Kinesin-like protein (KIF12), Felis catus

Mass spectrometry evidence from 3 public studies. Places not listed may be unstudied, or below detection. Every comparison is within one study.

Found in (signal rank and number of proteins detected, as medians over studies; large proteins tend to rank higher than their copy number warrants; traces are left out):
blood serum | rank 93 of 1600 (1 study)
skeletal muscle | rank 700 of 2100 (1 study)
oocytes | rank 1000 of 3200 (1 study)